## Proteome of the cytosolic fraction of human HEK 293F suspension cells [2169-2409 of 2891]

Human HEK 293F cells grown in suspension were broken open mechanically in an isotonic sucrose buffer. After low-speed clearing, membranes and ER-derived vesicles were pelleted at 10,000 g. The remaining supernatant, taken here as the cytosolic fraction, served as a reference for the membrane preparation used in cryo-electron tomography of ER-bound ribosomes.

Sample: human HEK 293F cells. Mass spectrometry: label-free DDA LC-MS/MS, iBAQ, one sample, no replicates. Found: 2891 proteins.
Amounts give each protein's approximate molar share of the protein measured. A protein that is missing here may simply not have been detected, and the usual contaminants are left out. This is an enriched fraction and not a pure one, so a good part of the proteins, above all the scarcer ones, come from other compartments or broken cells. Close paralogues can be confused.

| Gene | Description | Abundance (ppm) | Usual location |
| --- | --- | --- | --- |
| MINDY3 | Ubiquitin carboxyl-terminal hydrolase MINDY-3 | 10 | nucleus |
| ZWILCH | Protein zwilch homolog | 10 | chromosome and centromere |
| HPSE | Heparanase | 10 | lysosome and secreted |
| DCAF8 | DDB1- and CUL4-associated factor 8 | 10 | nucleus and cytoplasm |
| CDC73 | Parafibromin | 10 | nucleus |
| NIBAN2 | Protein Niban 2 | 9.9 | cytoplasm and cytosol |
| VPS26C | Vacuolar protein sorting-associated protein 26C | 9.9 | endosome |
| GOPC | Golgi-associated PDZ and coiled-coil motif-containing protein | 9.9 | cytoplasm and Golgi |
| GIT1 | ARF GTPase-activating protein GIT1 | 9.9 | cytoplasm and synapse |
| TBC1D9B | TBC1 domain family member 9B | 9.8 | membrane |
| SNX17 | Sorting nexin-17 | 9.8 | cytoplasm and early endosome |
| CHML/CHM | Rab proteins geranylgeranyltransferase component A 2 | 9.8 | cytoplasm and cytosol |
| OSTF1 | Osteoclast-stimulating factor 1 | 9.8 | cytoplasm |
| ELP3 | Elongator complex protein 3 | 9.8 | cytoplasm and nucleus |
| RIOX2 | Ribosomal oxygenase 2 | 9.8 | nucleus and nucleolus |
| WASL | Actin nucleation-promoting factor WASL | 9.8 | cytoplasm and cytoskeleton |
| GOLGA2 | Golgin subfamily A member 2 | 9.8 | Golgi and endoplasmic reticulum |
| GLA | Alpha-galactosidase A | 9.7 | lysosome |
| PXN | Paxillin | 9.7 | cytoplasm and cytoskeleton |
| NELFB | Negative elongation factor B | 9.7 | nucleus |
| LETM1 | Mitochondrial proton/calcium exchanger protein | 9.7 | mitochondrion |
| FAM136A | Protein FAM136A | 9.7 |  |
| POFUT1 | GDP-fucose protein O-fucosyltransferase 1 | 9.7 | endoplasmic reticulum |
| PPP1R12A | Protein phosphatase 1 regulatory subunit 12A | 9.7 | cytoplasm and cytoskeleton |
| KRAS | GTPase KRas | 9.7 | cell membrane and endomembrane system |
| KNTC1 | Kinetochore-associated protein 1 | 9.6 | cytoplasm and nucleus |
| TRMT10A | tRNA methyltransferase 10 homolog A | 9.6 | nucleus and nucleolus |
| EML1 | Echinoderm microtubule-associated protein-like 1 | 9.6 | cytoplasm and perinuclear region |
| VPS26B | Vacuolar protein sorting-associated protein 26B | 9.6 | cytoplasm and membrane |
| ZNF326 | DBIRD complex subunit ZNF326 | 9.6 | nucleus |
| RAB3GAP1 | Rab3 GTPase-activating protein catalytic subunit | 9.6 | cytoplasm and endoplasmic reticulum |
| HSPA13 | Heat shock 70 kDa protein 13 | 9.5 | microsome and endoplasmic reticulum |
| CDK5RAP3 | CDK5 regulatory subunit-associated protein 3 | 9.5 | endoplasmic reticulum and cytoplasm |
| GTF2E2 | Transcription initiation factor IIE subunit beta | 9.5 | nucleus |
| TRAFD1 | TRAF-type zinc finger domain-containing protein 1 | 9.5 |  |
| PALS2 | Protein PALS2 | 9.4 | membrane |
| RSL1D1 | Ribosomal L1 domain-containing protein 1 | 9.4 | nucleus and nucleolus |
| ACTR10 | Actin-related protein 10 | 9.4 | cytoplasm and cytoskeleton |
| UFSP2 | Ufm1-specific protease 2 | 9.4 | endoplasmic reticulum and cytoplasm |
| EXOC4 | Exocyst complex component 4 | 9.4 | midbody and midbody ring |
| SUN2 | SUN domain-containing protein 2 | 9.4 | nucleus and endosome membrane |
| CUL4A | Cullin-4A | 9.4 |  |
| PGAM5 | Serine/threonine-protein phosphatase PGAM5, mitochondrial | 9.3 | mitochondrion |
| DNAJB4 | DnaJ homolog subfamily B member 4 | 9.3 | cytoplasm and cell membrane |
| SLC25A22 | Mitochondrial glutamate carrier 1 | 9.3 | mitochondrion |
| SEC24D | Protein transport protein Sec24D | 9.3 | cytoplasmic vesicle and copii-coated vesicle membrane |
| PLA2G4A | Cytosolic phospholipase A2 | 9.3 | cytoplasm and Golgi |
| SNX27 | Sorting nexin-27 | 9.3 | early endosome membrane and cytoplasm |
| EPN1 | Epsin-1 | 9.3 | cytoplasm and cell membrane |
| TBCC | Tubulin-specific chaperone C | 9.3 | cytoplasm |
| YTHDF3 | YTH domain-containing family protein 3 | 9.2 | cytoplasm and cytosol |
| PUS1 | Pseudouridylate synthase 1 homolog | 9.2 | mitochondrion and nucleus |
| CUX1 | Homeobox protein cut-like 1 | 9.2 | nucleus |
| MAP7D1 | MAP7 domain-containing protein 1 | 9.2 | cytoplasm and cytoskeleton |
| URI1 | Unconventional prefoldin RPB5 interactor 1 | 9.2 | nucleus and cytoplasm |
| FLAD1 | FAD synthase | 9.1 | mitochondrion and cytoplasm |
| MAP1S | Microtubule-associated protein 1S | 9.1 | nucleus and cytoplasm |
| MID1 | E3 ubiquitin-protein ligase Midline-1 | 9.1 | cytoplasm and cytoskeleton |
| CPSF2 | Cleavage and polyadenylation specificity factor subunit 2 | 9.1 | nucleus |
| MEAK7 | MTOR-associated protein MEAK7 | 9.1 | membrane and cytoplasm |
| ARMC8 | Armadillo repeat-containing protein 8 | 9.1 | nucleus and cytoplasm |
| MRPL39 | Large ribosomal subunit protein mL39 | 9.1 | mitochondrion |
| MAP3K7 | Mitogen-activated protein kinase kinase kinase 7 | 9 | cytoplasm and cell membrane |
| BRAT1 | Integrator complex assembly factor BRAT1 | 9 | nucleus and cytoplasm |
| PTBP3 | Polypyrimidine tract-binding protein 3 | 9 |  |
| AIDA | Axin interactor, dorsalization-associated protein | 9 |  |
| TBC1D13 | TBC1 domain family member 13 | 9 | membrane and cytoplasm |
| IQGAP2 | Ras GTPase-activating-like protein IQGAP2 | 8.9 |  |
| NCAPG2 | Condensin-2 complex subunit G2 | 8.9 | nucleus |
| CENPU | Centromere protein U | 8.9 | cytoplasm and nucleus |
| ACADVL | Very long-chain specific acyl-CoA dehydrogenase, mitochondrial | 8.9 | mitochondrion |
| SLMAP | Sarcolemmal membrane-associated protein | 8.9 | cell membrane and sarcolemma |
| MACROD1 | ADP-ribose glycohydrolase MACROD1 | 8.9 | nucleus |
| MTMR1 | Phosphatidylinositol-3-phosphate phosphatase MTMR1 | 8.9 | cell membrane and cytoplasm |
| KIFBP | KIF-binding protein | 8.9 | cytoplasm and cytoskeleton |
| NCK1 | SH2/SH3 adapter protein NCK1 | 8.8 | cytoplasm and endoplasmic reticulum |
| DHX16 | Pre-mRNA-splicing factor ATP-dependent RNA helicase DHX16 | 8.8 | nucleus and nucleoplasm |
| NUP210 | Nuclear pore membrane glycoprotein 210 | 8.8 | nucleus and nuclear pore complex |
| VPS45 | Vacuolar protein sorting-associated protein 45 | 8.8 | Golgi and endosome membrane |
| NOL9 | Polynucleotide 5'-hydroxyl-kinase NOL9 | 8.8 | nucleus and nucleolus |
| EGLN1 | Egl nine homolog 1 | 8.7 | cytoplasm and nucleus |
| SNX9 | Sorting nexin-9 | 8.7 | cytoplasmic vesicle membrane and cell membrane |
| DENND10/DENND10P1 | DENN domain-containing protein 10 | 8.7 | late endosome |
| MARCHF5 | E3 ubiquitin-protein ligase MARCHF5 | 8.7 | mitochondrion and endoplasmic reticulum |
| ABCD3 | ATP-binding cassette sub-family D member 3 | 8.7 | peroxisome |
| VPS16 | Vacuolar protein sorting-associated protein 16 homolog | 8.7 | late endosome membrane and lysosome |
| MTOR | Serine/threonine-protein kinase mTOR | 8.7 | lysosome and endoplasmic reticulum |
| CDK9 | Cyclin-dependent kinase 9 | 8.7 | nucleus and cytoplasm |
| NELFA | Negative elongation factor A | 8.7 | nucleus |
| DVL2 | Segment polarity protein dishevelled homolog DVL-2 | 8.6 | cell membrane and cytoplasm |
| TBL2 | Transducin beta-like protein 2 | 8.6 |  |
| PLRG1 | Pleiotropic regulator 1 | 8.6 | nucleus |
| MCAM | Cell surface glycoprotein MUC18 | 8.6 | membrane |
| SCCPDH | Saccharopine dehydrogenase-like oxidoreductase | 8.5 |  |
| CD47 | Leukocyte surface antigen CD47 | 8.5 | cell membrane |
| YTHDC2 | 3'-5' RNA helicase YTHDC2 | 8.5 | cytoplasm and perinuclear region |
| TAF2 | Transcription initiation factor TFIID subunit 2 | 8.5 | nucleus |
| AP2A2 | AP-2 complex subunit alpha-2 | 8.5 | cell membrane and membrane |
| LIMD1 | LIM domain-containing protein 1 | 8.5 | cytoplasm and nucleus |
| MAP2K7 | Dual specificity mitogen-activated protein kinase kinase 7 | 8.4 | nucleus and cytoplasm |
| CASP8 | Caspase-8 | 8.4 | cytoplasm and nucleus |
| CAB39 | Calcium-binding protein 39 | 8.4 | cytoplasm |
| DYNC2LI1 | Cytoplasmic dynein 2 light intermediate chain 1 | 8.4 | Golgi and cytoplasm |
| APBB1 | Amyloid beta precursor protein binding family B member 1 | 8.4 | cell membrane and cytoplasm |
| GAP43 | Neuromodulin | 8.4 | cell membrane and cell projection |
| SERINC1 | Serine incorporator 1 | 8.4 | endoplasmic reticulum |
| ZC3H14 | Zinc finger CCCH domain-containing protein 14 | 8.3 | nucleus and cytoplasm |
| DHRS7 | Dehydrogenase/reductase SDR family member 7 | 8.3 | endoplasmic reticulum |
| ZC3HC1 | Zinc finger C3HC-type protein 1 | 8.3 | nucleus |
| ARL8A | ADP-ribosylation factor-like protein 8A | 8.3 | late endosome membrane and lysosome |
| PRKCA/PRKCB | Protein kinase C alpha type | 8.3 | cytoplasm and cell membrane |
| TNPO3 | Transportin-3 | 8.3 | nucleus and cytoplasm |
| BCLAF1 | Bcl-2-associated transcription factor 1 | 8.2 | cytoplasm and nucleus |
| ABCF3 | ATP-binding cassette sub-family F member 3 | 8.2 |  |
| CTSB | Cathepsin B | 8.2 | lysosome and melanosome |
| RPP40 | Ribonuclease P protein subunit p40 | 8.2 | nucleus and nucleolus |
| RAB3GAP2 | Rab3 GTPase-activating protein non-catalytic subunit | 8.2 | cytoplasm and endoplasmic reticulum |
| TTC38 | Tetratricopeptide repeat protein 38 | 8.2 |  |
| USP47 | Ubiquitin carboxyl-terminal hydrolase 47 | 8.2 | cytoplasm |
| DDX47 | Probable ATP-dependent RNA helicase DDX47 | 8.1 | nucleus and nucleolus |
| ZC3H11A | Zinc finger CCCH domain-containing protein 11A | 8.1 | nucleus |
| PI4K2A | Phosphatidylinositol 4-kinase type 2-alpha | 8.1 | Golgi and membrane raft |
| PPP2R5C | Serine/threonine-protein phosphatase 2A 56 kDa regulatory subunit gamma isoform | 8.1 | nucleus and chromosome |
| STX7 | Syntaxin-7 | 8.1 | early endosome membrane |
| TP53BP1 | TP53-binding protein 1 | 8.1 | nucleus and chromosome |
| CERS6 | Ceramide synthase 6 | 8.1 | endoplasmic reticulum |
| PIP4K2A | Phosphatidylinositol 5-phosphate 4-kinase type-2 alpha | 8 | cell membrane and nucleus |
| GEMIN8 | Gem-associated protein 8 | 8 | nucleus and gem |
| GNPAT | Dihydroxyacetone phosphate acyltransferase | 8 | peroxisome |
| CNOT2 | CCR4-NOT transcription complex subunit 2 | 8 | cytoplasm and nucleus |
| BRAP | BRCA1-associated protein | 8 | cytoplasm |
| PTGES2 | Prostaglandin E synthase 2 | 7.9 | Golgi and cytoplasm |
| TRAPPC13 | Trafficking protein particle complex subunit 13 | 7.9 |  |
| THAP11 | THAP domain-containing protein 11 | 7.9 | nucleus and cytoplasm |
| STAT5B/STAT5A | Signal transducer and activator of transcription 5B | 7.9 | cytoplasm and nucleus |
| CNP | 2',3'-cyclic-nucleotide 3'-phosphodiesterase | 7.9 | membrane and melanosome |
| DHRS4 | Dehydrogenase/reductase SDR family member 4 | 7.9 | peroxisome and nucleus |
| AUP1 | Lipid droplet-regulating VLDL assembly factor AUP1 | 7.8 | endoplasmic reticulum and lipid droplet |
| NUP54 | Nucleoporin p54 | 7.8 | nucleus and nuclear pore complex |
| MAP4K4 | Mitogen-activated protein kinase kinase kinase kinase 4 | 7.8 | cytoplasm |
| PEX14 | Peroxisomal membrane protein PEX14 | 7.8 | peroxisome |
| FSD1 | Fibronectin type III and SPRY domain-containing protein 1 | 7.8 | cytoplasm and cytoskeleton |
| LLGL1 | Lethal(2) giant larvae protein homolog 1 | 7.8 | early endosome membrane and Golgi |
| PRKAR2B | cAMP-dependent protein kinase type II-beta regulatory subunit | 7.7 | cytoplasm and cell membrane |
| SMU1 | WD40 repeat-containing protein SMU1 | 7.7 | cytoplasm and nucleus |
| MKLN1 | Muskelin | 7.7 | cytoplasm and cytosol |
| AFG3L2 | Mitochondrial inner membrane m-AAA protease component AFG3L2 | 7.7 | mitochondrion |
| SRR | Serine racemase | 7.7 |  |
| GPCPD1 | Glycerophosphocholine phosphodiesterase GPCPD1 | 7.7 | cytoplasm and cytosol |
| ATP5PB | ATP synthase peripheral stalk subunit b, mitochondrial | 7.7 | mitochondrion |
| KIF3A | Kinesin-like protein KIF3A | 7.6 | cytoplasm and cytoskeleton |
| MON2 | Protein MON2 homolog | 7.6 | early endosome membrane |
| IGBP1 | Immunoglobulin-binding protein 1 | 7.6 | cytoplasm |
| SCYL2 | SCY1-like protein 2 | 7.6 | cytoplasmic vesicle and clathrin-coated vesicle |
| VPS52 | Vacuolar protein sorting-associated protein 52 homolog | 7.5 | Golgi and endosome membrane |
| VRK1 | Serine/threonine-protein kinase VRK1 | 7.5 | nucleus and cytoplasm |
| RBM27 | RNA-binding protein 27 | 7.5 | cytoplasm and nucleus |
| CHD4 | Chromodomain-helicase-DNA-binding protein 4 | 7.5 | nucleus and cytoplasm |
| NUB1 | NEDD8 ultimate buster 1 | 7.5 | nucleus |
| FPGS | Folylpolyglutamate synthase, mitochondrial | 7.5 | mitochondrion and cytoplasm |
| SAFB | Scaffold attachment factor B1 | 7.5 | nucleus |
| TRMT5 | tRNA (guanine(37)-N(1))-methyltransferase | 7.5 | mitochondrion and nucleus |
| XAB2 | Pre-mRNA-splicing factor SYF1 | 7.5 | nucleus |
| KDM1A | Lysine-specific histone demethylase 1A | 7.4 | nucleus and chromosome |
| ABHD16A | Phosphatidylserine lipase ABHD16A | 7.4 | membrane |
| UBAP2 | Ubiquitin-associated protein 2 | 7.4 | nucleus and chromosome |
| PICALM | Phosphatidylinositol-binding clathrin assembly protein | 7.4 | cell membrane and membrane |
| TUBGCP2 | Gamma-tubulin complex component 2 | 7.4 | cytoplasm and cytoskeleton |
| OCRL | Inositol polyphosphate 5-phosphatase OCRL | 7.4 | cytoplasmic vesicle and phagosome membrane |
| TBC1D10B | TBC1 domain family member 10B | 7.3 | cytoplasm and cell membrane |
| OTUD5 | OTU domain-containing protein 5 | 7.3 | nucleus |
| MRPS5 | Small ribosomal subunit protein uS5m | 7.3 | mitochondrion |
| SACM1L | Phosphatidylinositol-3-phosphatase SAC1 | 7.3 | endoplasmic reticulum and Golgi |
| MRTFA | Myocardin-related transcription factor A | 7.3 | cytoplasm and nucleus |
| TRIP10 | Cdc42-interacting protein 4 | 7.3 | cytoplasm and cytoskeleton |
| THYN1 | Thymocyte nuclear protein 1 | 7.3 | nucleus |
| DBT | Lipoamide acyltransferase component of branched-chain alpha-keto acid dehydrogenase complex, mitochondrial | 7.3 | mitochondrion |
| STXBP3 | Syntaxin-binding protein 3 | 7.3 | cytoplasm and cytosol |
| SAMD4B | Protein Smaug homolog 2 | 7.2 | cytoplasm and nucleus |
| EPB41L3 | Band 4.1-like protein 3 | 7.2 | cytoplasm and cytoskeleton |
| EBNA1BP2 | Probable rRNA-processing protein EBP2 | 7.2 | nucleus and nucleolus |
| EPHX1 | Epoxide hydrolase 1 | 7.2 | microsome membrane and endoplasmic reticulum |
| NCSTN | Nicastrin | 7.2 | membrane and cytoplasmic vesicle membrane |
| IGF2R | Cation-independent mannose-6-phosphate receptor | 7.2 | Golgi and endosome membrane |
| TRIM33 | E3 ubiquitin-protein ligase TRIM33 | 7.2 | nucleus |
| RAB3IP | Rab-3A-interacting protein | 7.2 | cytoplasm and nucleus |
| ESYT1 | Extended synaptotagmin-1 | 7.2 | endoplasmic reticulum and cell membrane |
| MYLK | Myosin light chain kinase, smooth muscle | 7.2 | cytoplasm and cell projection |
| SYMPK | Symplekin | 7.1 | cytoplasm and cytoskeleton |
| BPNT2 | Golgi-resident adenosine 3',5'-bisphosphate 3'-phosphatase | 7.1 | Golgi |
| VPS33A | Vacuolar protein sorting-associated protein 33A | 7.1 | cytoplasmic vesicle and late endosome membrane |
| AKAP17A | A-kinase anchor protein 17A | 7.1 | nucleus |
| WDFY1 | WD repeat and FYVE domain-containing protein 1 | 7.1 | early endosome |
| AHNAK | Neuroblast differentiation-associated protein AHNAK | 7.1 | nucleus |
| LUZP4 | Leucine zipper protein 4 | 7.1 | nucleus and cytoplasm |
| CEP97 | Centrosomal protein of 97 kDa | 7 | cytoplasm and cytoskeleton |
| PDIA5 | Protein disulfide-isomerase A5 | 7 | endoplasmic reticulum |
| MGAT1 | Alpha-1,3-mannosyl-glycoprotein 2-beta-N-acetylglucosaminyltransferase | 7 | Golgi and cytoplasm |
| TRNT1 | CCA tRNA nucleotidyltransferase 1, mitochondrial | 7 | mitochondrion and cytoplasm |
| FANCD2 | Fanconi anemia group D2 protein | 7 | nucleus |
| MTDH | Protein LYRIC | 7 | endoplasmic reticulum and nucleus |
| NDUFAF7 | Protein arginine methyltransferase NDUFAF7, mitochondrial | 6.9 | mitochondrion |
| TAF7 | Transcription initiation factor TFIID subunit 7 | 6.9 | nucleus |
| PGM2L1 | Glucose 1,6-bisphosphate synthase | 6.9 | cytoplasm and cytosol |
| FAR1 | Fatty acyl-CoA reductase 1 | 6.9 | peroxisome |
| CNOT7 | CCR4-NOT transcription complex subunit 7 | 6.9 | nucleus and cytoplasm |
| IARS2 | Isoleucine--tRNA ligase, mitochondrial | 6.9 | mitochondrion |
| UBE4B | Ubiquitin conjugation factor E4 B | 6.8 | cytoplasm and nucleus |
| DNAJC11 | DnaJ homolog subfamily C member 11 | 6.8 | mitochondrion |
| OTUD4 | OTU domain-containing protein 4 | 6.8 | cytoplasm and nucleus |
| PNN | Pinin | 6.8 | nucleus and cell junction |
| TCF25 | Ribosome quality control complex subunit TCF25 | 6.8 | nucleus and cytoplasm |
| DHX29 | ATP-dependent RNA helicase DHX29 | 6.8 | cytoplasm |
| COG7 | Conserved oligomeric Golgi complex subunit 7 | 6.8 | Golgi |
| ASPSCR1 | Tether containing UBX domain for GLUT4 | 6.8 | endomembrane system and endoplasmic reticulum |
| NCAPD3 | Condensin-2 complex subunit D3 | 6.7 | nucleus |
| TRAPPC11 | Trafficking protein particle complex subunit 11 | 6.7 | Golgi |
| IWS1 | Protein IWS1 homolog | 6.7 | nucleus |
| AFDN | Afadin | 6.7 | cell junction and adherens junction |
| TOE1 | Target of EGR1 protein 1 | 6.7 | nucleus and nucleolus |
| INA | Alpha-internexin | 6.7 |  |
| DIMT1 | Dimethyladenosine transferase | 6.7 | nucleus and nucleoplasm |
| WASHC5 | WASH complex subunit 5 | 6.7 | cytoplasm and cytosol |
| ATF7IP | Activating transcription factor 7-interacting protein 1 | 6.7 | nucleus |
| HGS | Hepatocyte growth factor-regulated tyrosine kinase substrate | 6.7 | cytoplasm and early endosome membrane |
| PLXNA2 | Plexin-A2 | 6.7 | cell membrane |
| CTSL | Procathepsin L | 6.7 | lysosome and apical cell membrane |
| PTPN23 | Tyrosine-protein phosphatase non-receptor type 23 | 6.6 | nucleus and cytoplasm |
| HEXB | Beta-hexosaminidase subunit beta | 6.6 | lysosome and cytoplasmic vesicle |
| PRKD2 | Serine/threonine-protein kinase D2 | 6.6 | cytoplasm and cell membrane |
| STK3 | Serine/threonine-protein kinase 3 | 6.6 | cytoplasm and nucleus |
| POLR3A | DNA-directed RNA polymerase III subunit RPC1 | 6.6 | nucleus and cytoplasm |
| PDS5A | Sister chromatid cohesion protein PDS5 homolog A | 6.6 | nucleus |
| BRIX1 | Ribosome biogenesis protein BRX1 homolog | 6.6 | nucleus and nucleolus |
| SEC24B | Protein transport protein Sec24B | 6.6 | cytoplasmic vesicle and copii-coated vesicle membrane |
| FKBP15 | FK506-binding protein 15 | 6.5 | cytoplasm and cell projection |
| DCLK1 | Serine/threonine-protein kinase DCLK1 | 6.5 |  |
| ERC1 | ELKS/Rab6-interacting/CAST family member 1 | 6.5 | cytoplasm and cytoskeleton |
| WDR18 | WD repeat-containing protein 18 | 6.5 | nucleus and nucleolus |
| TXLNA | Alpha-taxilin | 6.5 |  |
| POLR3C | DNA-directed RNA polymerase III subunit RPC3 | 6.5 | nucleus |